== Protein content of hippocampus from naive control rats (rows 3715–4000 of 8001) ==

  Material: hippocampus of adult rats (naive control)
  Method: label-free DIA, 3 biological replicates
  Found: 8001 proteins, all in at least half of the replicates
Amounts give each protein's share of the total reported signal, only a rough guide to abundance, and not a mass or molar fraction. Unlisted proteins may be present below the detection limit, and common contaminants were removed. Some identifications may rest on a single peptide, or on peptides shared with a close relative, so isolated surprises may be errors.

gene name,protein,share (ppm)
B2m,Beta-2-microglobulin,31
Galc,Galactocerebrosidase,31
Cavin2,Caveolae-associated protein 2,31
Erc1,ELKS/Rab6-interacting/CAST family member 1,30
Plxnd1,Plexin-D1,30
Abl2,Tyrosine-protein kinase,30
Dap3,Small ribosomal subunit protein mS29,30
Snrpe,Small nuclear ribonucleoprotein E,30
Slc25a33,Solute carrier family 25 member 33,30
Rrbp1,Ribosome-binding protein 1,30
Mob1a,MOB kinase activator 1A,30
Ciapin1,Anamorsin,30
Prkg2,cGMP-dependent protein kinase 2,30
Extl2,Exostosin-like 2,30
Trmu,Mitochondrial tRNA-specific 2-thiouridylase 1,30
Bcat2,"Branched-chain-amino-acid aminotransferase, mitochondrial",30
Fam98c,"Family with sequence similarity 98, member C",30
Tmem43,Transmembrane protein 43,30
Adck1,AarF domain-containing protein kinase 1,30
Pcp4l1,Purkinje cell protein 4-like 1,30
Clns1a,Methylosome subunit pICln,30
Sars2,"Serine--tRNA ligase, mitochondrial",30
Bzw2,eIF5-mimic protein 1,30
Cpne3,Copine-3,30
Ro60,RNA-binding protein RO60,30
Dhodh,"Dihydroorotate dehydrogenase (quinone), mitochondrial",30
Tmed2,Transmembrane emp24 domain-containing protein 2,30
Kcnb1,Potassium voltage-gated channel subfamily B member 1,30
Tns3,Tensin3,30
Ppig,Peptidyl-prolyl cis-trans isomerase G,30
Itch,E3 ubiquitin-protein ligase,30
Pak5,Serine/threonine-protein kinase PAK 5,30
Neo1,Neogenin,30
Eif2a,Eukaryotic translation initiation factor 2A,30
Mlycd,"Malonyl-CoA decarboxylase, mitochondrial",30
Mrpl22,Large ribosomal subunit protein uL22m,30
Nova2,NOVA alternative splicing regulator 2,30
Otud6b,,30
Nubp2,Cytosolic Fe-S cluster assembly factor NUBP2,30
Ogfr,Opioid growth factor receptor,30
Nek7,Serine/threonine-protein kinase Nek7,30
Arsa,Arylsulfatase A,30
Bcas2,Pre-mRNA-splicing factor SPF27,30
Gtpbp1,GTP-binding protein 1,30
Zmpste24,CAAX prenyl protease,30
Tesc,Calcineurin B homologous protein 3,30
Ehd2,EH domain-containing protein 2,30
Plekha6,Pleckstrin homology domain containing A6,30
Fen1,Flap endonuclease 1,30
Aacs,Acetoacetyl-CoA synthetase,30
Smyd5,Protein-lysine N-trimethyltransferase SMYD5,30
Tgm2,Protein-glutamine gamma-glutamyltransferase 2,30
Rtn4rl1,Reticulon-4 receptor-like 1,30
Pltp,Phospholipid transfer protein,30
Scyl1,N-terminal kinase-like protein,30
Amer2,APC membrane recruitment protein 2,30
Ntmt1,N-terminal Xaa-Pro-Lys N-methyltransferase 1,30
Utrn,Utrophin,30
Nudt5,ADP-sugar pyrophosphatase,30
Reps1,RALBP1 associated Eps domain containing 1,30
Lum,Lumican,30
Csk,Tyrosine-protein kinase CSK,30
Dpp8,dipeptidyl-peptidase IV,30
Bola1,BolA-like protein 1,29
Sorcs2,VPS10 domain-containing receptor SorCS2,29
Dgkh,Diacylglycerol kinase,29
Gns,N-acetylglucosamine-6-sulfatase,29
Serpini1,Neuroserpin,29
Itpkc,Inositol-trisphosphate 3-kinase C,29
Pls1,Plastin 1,29
Lgi2,"Leucine-rich repeat LGI family, member 2",29
Ank1,Ankyrin 1,29
Diablo,Diablo IAP-binding mitochondrial protein,29
Gabra5,Gamma-aminobutyric acid receptor subunit alpha-5,29
Ik,Protein Red,29
Srrt,Arsenite-resistance protein 2,29
Phkb,Phosphorylase b kinase regulatory subunit,29
Sulf2,Extracellular sulfatase,29
Pip4p1,"Type 1 phosphatidylinositol 4,5-bisphosphate 4-phosphatase",29
Lrrc49,Leucine-rich repeat-containing protein 49,29
Gpaa1,Glycosylphosphatidylinositol anchor attachment 1,29
Mrpl17,Large ribosomal subunit protein bL17m,29
Tub,Tubby protein homolog,29
Lrrc40,Leucine-rich repeat-containing protein 40,29
Swi5,DNA repair protein SWI5 homolog,29
Nptx2,Neuronal pentraxin-2,29
Arfgap3,ADP-ribosylation factor GTPase-activating protein 3,29
Cdc42ep1,Cdc42 effector protein 1,29
Npy,Pro-neuropeptide Y,29
Meak7,MTOR-associated protein MEAK7,29
Prpf31,U4/U6 small nuclear ribonucleoprotein Prp31,29
Ppat,Amidophosphoribosyltransferase,29
Mt-nd4,NADH-ubiquinone oxidoreductase chain 4,29
Kcnc3,Voltage-gated potassium channel KCNC3,29
Mrm3,Similar to putative RNA methyltransferase (Predicted),29
Atg2b,Autophagy related 2B,29
Phaf1,Phagosome assembly factor 1,29
Ankrd17,Ankyrin repeat domain-containing protein 17,29
Prkaa1,5'-AMP-activated protein kinase catalytic subunit alpha-1,29
Pir,Pirin,29
Chmp2b,Similar to CGI-84 protein (Predicted),29
Slitrk4,"SLIT and NTRK-like family, member 4",29
Plbd2,Putative phospholipase B-like 2,29
Strbp,Spermatid perinuclear RNA-binding protein,29
Renbp,N-acylglucosamine 2-epimerase,29
Nubpl,NUBP iron-sulfur cluster assembly factor like,29
Snf8,Vacuolar-sorting protein SNF8,29
Uros,Uroporphyrinogen-III synthase,29
Ecpas,Proteasome adapter and scaffold protein ECM29,29
Coa7,Cytochrome c oxidase assembly factor 7,29
Hccs,Holocytochrome c-type synthase,29
Nat14,Probable N-acetyltransferase 14,29
Tbrg4,FAST kinase domain-containing protein 4,29
Foxred1,FAD-dependent oxidoreductase domain-containing protein 1,29
Armcx3,Armadillo repeat-containing X-linked protein 3,29
Lman2l,"Lectin, mannose-binding 2-like",29
Smyd3,Histone-lysine N-methyltransferase SMYD3,29
Snrpf,Small nuclear ribonucleoprotein F,29
Rnf126,E3 ubiquitin-protein ligase RNF126,29
Ubxn4,UBX domain-containing protein 4,29
Diaph1,Protein diaphanous homolog 1,29
Wdr12,Ribosome biogenesis protein WDR12,29
Abcf2,ATP binding cassette subfamily F member 2,29
Ciao1,Probable cytosolic iron-sulfur protein assembly protein CIAO1,29
Ecsit,"Evolutionarily conserved signaling intermediate in Toll pathway, mitochondrial",29
Ttgn1,Trans-Golgi network integral membrane protein TGN38,29
Zdhhc17,Palmitoyltransferase ZDHHC17,29
Msra,Mitochondrial peptide methionine sulfoxide reductase,29
Aarsd1,Alanyl-tRNA editing protein Aarsd1,29
Mrps6,Small ribosomal subunit protein bS6m,29
Pard6a,Partitioning defective 6 homolog alpha,29
Alpp,Alkaline phosphatase,29
Nhlrc2,NHL repeat-containing protein 2,29
Slc27a3,long-chain-fatty-acid--CoA ligase,29
Pym1,"PYM homolog 1, exon junction complex associated factor",29
Kcnj4,Inward rectifier potassium channel 4,29
Inpp5b,phosphoinositide 5-phosphatase,29
Lbr,Delta(14)-sterol reductase LBR,29
Tle3,Transducin-like enhancer protein 3,29
Polr2a,DNA-directed RNA polymerase subunit,28
Itih5,Inter-alpha-trypsin inhibitor heavy chain 5,28
Cct6b,,28
Sf3b5,Splicing factor 3B subunit 5,28
Rpl22l1,Ribosomal protein L22 like 1,28
Sez6l,Seizure related 6 homolog like,28
Olfm3,Noelin-3,28
Cpd,Carboxypeptidase D,28
Tor1aip1,Torsin-1A-interacting protein 1,28
Chm,Rab proteins geranylgeranyltransferase component A 1,28
Fgd1,"FYVE, RhoGEF and PH domain-containing protein 1",28
Mast3,non-specific serine/threonine protein kinase,28
Dhrs1,Dehydrogenase/reductase 1,28
Sash1,SAM and SH3 domain containing 1,28
Thnsl1,Threonine synthase-like 1,28
Lzts3,Leucine zipper putative tumor suppressor 3,28
Plod3,Multifunctional procollagen lysine hydroxylase and glycosyltransferase LH3,28
Mpdu1,Mannose-P-dolichol utilization defect 1 protein,28
Bag5,BAG family molecular chaperone regulator 5,28
Tnpo1,Transportin-1,28
Get4,Sad1 and UNC84 domain containing 1,28
Grid1,"Glutamate receptor ionotropic, delta-1",28
Pcbp3,Poly(rC) binding protein 3,28
Col18a1,Collagen type XVIII alpha 1 chain,28
Dgke,Diacylglycerol kinase,28
Nubp1,Cytosolic Fe-S cluster assembly factor NUBP1,28
Mtap,S-methyl-5'-thioadenosine phosphorylase,28
Mb21d2,Nucleotidyltransferase MB21D2,28
Ralyl,RALY RNA binding protein-like,28
Preb,Guanine nucleotide-exchange factor SEC12,28
Ccdc43,Coiled-coil domain-containing protein 43,28
C3,Complement C3,28
Arih1,RBR-type E3 ubiquitin transferase,28
ENSRNOG00000070521,Acyl carrier protein,28
Bcl11a,"B-cell CLL/lymphoma 11A (Zinc finger protein), isoform CRA_a",28
Gjb6,Gap junction protein,28
Nrbp1,Nuclear receptor-binding protein,28
Tpmt,Thiopurine S-methyltransferase,28
Hsd17b8,(3R)-3-hydroxyacyl-CoA dehydrogenase,28
Rrm2b,ribonucleoside-diphosphate reductase,28
Ppm1g,Protein phosphatase 1G,28
Pbxip1,Pre-B-cell leukemia transcription factor-interacting protein 1,28
Lmcd1,LIM and cysteine-rich domains protein 1,28
Chd4,Chromodomain-helicase-DNA-binding protein 4,28
Obp3,"RCG31933, isoform CRA_a",28
Anp32e,Acidic leucine-rich nuclear phosphoprotein 32 family member E,28
Cdc26,Anaphase-promoting complex subunit CDC26,28
Srp72,Signal recognition particle subunit SRP72,28
Nub1,NEDD8 ultimate buster 1,28
Q62987,Protein tyrosine phosphatase SH-PTP2,28
Sirt3,Sirtuin 3,28
ENSRNOG00000063707,Ig-like domain-containing protein,28
Mvb12b,Multivesicular body subunit 12B,28
Trappc11,Trafficking protein particle complex subunit 11,28
Rps6kb1,Ribosomal protein S6 kinase beta-1,28
Taok2,Serine/threonine-protein kinase TAO2,28
Capn5,Calpain-5,28
Hs1bp3,,28
Cdc5l,Cell division cycle 5-like protein,28
Tamm41,"Phosphatidate cytidylyltransferase, mitochondrial",28
Mrps7,Small ribosomal subunit protein uS7m,28
Fam120c,Family with sequence similarity 120 member C,28
Rab30,Ras-related protein Rab-30,28
Ergic3,Endoplasmic reticulum-Golgi intermediate compartment protein,28
Atp13a1,Endoplasmic reticulum transmembrane helix translocase,28
Uckl1,Uridine-cytidine kinase,28
Coq7,"NADPH-dependent 3-demethoxyubiquinone 3-hydroxylase, mitochondrial",28
Bmerb1,bMERB domain-containing protein 1,28
Htatip2,Protein HTATIP2,28
Zswim8,"Zinc finger, SWIM-type containing 8",28
Ehbp1,EH domain binding protein 1,28
Lsm14b,LSM family member 14B,28
Kcnj9,G protein-activated inward rectifier potassium channel 3,28
Taco1,Translational activator of cytochrome c oxidase 1,28
C2cd5,C2 domain-containing protein 5,28
Pisd,"Phosphatidylserine decarboxylase proenzyme, mitochondrial",28
Igsf11,Immunoglobulin superfamily member 11,28
Grip1,Glutamate receptor-interacting protein 1,28
Rbm3,RNA-binding protein 3,28
Cdc42se2,CDC42 small effector protein 2,28
Rps27l,Small ribosomal subunit protein eS27-like,28
Poglut1,Protein O-glucosyltransferase 1,28
Golga1,Golgin A1,28
Mrps26,Small ribosomal subunit protein mS26,28
Cmip,,27
Podxl,Podocalyxin,27
ENSRNOG00000064589,Ig-like domain-containing protein,27
Plekhg5,Pleckstrin homology domain-containing family G member 5,27
Prkab2,5'-AMP-activated protein kinase subunit beta-2,27
Smarcb1,SWI/SNF-related matrix-associated actin-dependent regulator of chromatin subfamily B member 1,27
Commd7,COMM domain containing 7,27
Gar1,H/ACA ribonucleoprotein complex subunit 1,27
Fundc1,FUN14 domain-containing protein 1,27
Tmed8,,27
Map2k7,Dual specificity mitogen-activated protein kinase kinase 7,27
Abraxas2,"Similar to KIAA0157 gene product is novel. (Predicted), isoform CRA_b",27
Zdhhc5,Palmitoyltransferase ZDHHC5,27
Sdk2,Sidekick cell adhesion molecule 2,27
Ccdc51,Mitochondrial potassium channel,27
Igsf3,Immunoglobulin superfamily member 3,27
Bad,Bcl2-associated agonist of cell death,27
Lgsn,Lengsin,27
Cdc42bpa,Serine/threonine-protein kinase MRCK alpha,27
Dip2a,Disco-interacting protein 2 homolog A,27
Dennd1a,DENN domain containing 1A,27
Ppcdc,Phosphopantothenoylcysteine decarboxylase,27
Tbc1d13,TBC1 domain family member 13,27
Hid1,HID1 domain containing,27
Matk,Megakaryocyte-associated tyrosine-protein kinase,27
Snx18,Sorting nexin,27
Bpnt2,"Golgi-resident adenosine 3',5'-bisphosphate 3'-phosphatase",27
Shoc2,Leucine-rich repeat protein SHOC-2,27
Apbb1,Amyloid beta precursor protein binding family B member 1,27
Cog5,Conserved oligomeric Golgi complex subunit 5,27
Pip5k1a,Phosphatidylinositol 4-phosphate 5-kinase type-1 alpha,27
C1h15orf40,"Similar to human chromosome 15 open reading frame 40, pseudogene 2",27
Tars3,threonine--tRNA ligase,27
Lrrtm3,Leucine-rich repeat transmembrane neuronal protein 3,27
Pdxdc1,Pyridoxal-dependent decarboxylase domain-containing protein 1,27
Apip,Methylthioribulose-1-phosphate dehydratase,27
Ubxn2b,UBX domain-containing protein 2B,27
Mrpl58,Large ribosomal subunit protein mL62,27
Ephb3,Ephrin type-B receptor 3,27
Ddhd1,DDHD domain containing 1,27
Eny2,Transcription and mRNA export factor ENY2,27
Prpf3,Pre-mRNA processing factor 3,27
As3mt,Arsenite methyltransferase,27
Arglu1,Arginine and glutamate-rich protein 1,27
Ttbk1,non-specific serine/threonine protein kinase,27
Cox7b,"Cytochrome c oxidase subunit 7B, mitochondrial",27
Ocln,Occludin,27
Nat10,RNA cytidine acetyltransferase,27
Ace2,Angiotensin-converting enzyme 2,27
Mlip,Muscular LMNA-interacting protein,27
Cpeb4,Cytoplasmic polyadenylation element binding protein 4,27
Snw1,SNW domain-containing protein 1,27
Slc12a7,Solute carrier family 12 member 7,27
Prpf4,U4/U6 small nuclear ribonucleoprotein Prp4,27
Zfp385a,Zinc finger protein 385A,27
Ubp1,Upstream-binding protein 1,27
Atp8a2,,27
Lrfn5,Leucine-rich repeat and fibronectin type-III domain-containing protein 5,27
Mrpl14,Large ribosomal subunit protein uL14m,27
Tmem178a,Transmembrane protein 178A,27
Pigo,"Phosphatidylinositol glycan anchor biosynthesis, class O",27
Herc1,HECT and RLD domain containing E3 ubiquitin protein ligase family member 1,27
Bnip3,BCL2 interacting protein 3,27